# Streptococcus pneumoniae aroC – Chorismate synthase

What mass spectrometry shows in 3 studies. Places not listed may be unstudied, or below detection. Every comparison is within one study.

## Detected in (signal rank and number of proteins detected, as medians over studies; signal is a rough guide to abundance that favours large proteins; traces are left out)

- cultured cells: no. 320 of 1100 (3 studies, 240 to 540)

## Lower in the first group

- in vivo-mimicking metal medium (IVM-CDM) vs standard CDM [Streptococcus pneumoniae strain BHN100 cultured to exponential phase]: 1.6× (n=3)
- in vivo-mimicking metal medium (IVM-CDM) vs standard CDM [Streptococcus pneumoniae strain BHN418 cultured to exponential phase]: 1.5× (n=3)